Effect of MLN4924 on proteins near TurboID-tagged cyclin F in human HEK293 cells

MLN4924 (pevonedistat) blocks NEDD8 conjugation, which cullin-RING ubiquitin ligases such as SCF–cyclin F need in order to be active. Blocking it should trap substrates that would otherwise be ubiquitinated and degraded. Doxycycline-induced TurboID–cyclin F in Flp-In T-REx HEK293 cells was labelled with biotin with or without MLN4924, and biotinylated proteins were isolated with streptavidin.

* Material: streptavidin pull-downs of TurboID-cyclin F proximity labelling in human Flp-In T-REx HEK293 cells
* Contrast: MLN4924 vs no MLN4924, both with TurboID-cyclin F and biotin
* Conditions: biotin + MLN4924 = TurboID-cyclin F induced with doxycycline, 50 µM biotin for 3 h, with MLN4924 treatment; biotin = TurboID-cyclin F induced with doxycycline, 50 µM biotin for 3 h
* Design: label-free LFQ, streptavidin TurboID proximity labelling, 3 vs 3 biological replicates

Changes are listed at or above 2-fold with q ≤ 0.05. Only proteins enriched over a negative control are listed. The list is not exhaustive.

Of 931 proteins tested, 2 were higher and none lower in “biotin + MLN4924” than in “biotin”.

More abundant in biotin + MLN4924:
gene,protein_id,name,fold,replicates_agreeing,q
RRM2,P31350,Ribonucleoside-diphosphate reductase subunit M2,3.4x,3/3,0.001
BIRC6,Q9NR09,Dual E2 ubiquitin-conjugating enzyme/E3 ubiquitin-protein ligase BIRC6,2.1x,3/3,0.005

Ribonucleotide reductase subunit RRM2, a known substrate that SCF–cyclin F marks for degradation, gains proximity labelling when cullin neddylation is blocked. The large ubiquitin ligase BIRC6 also increases.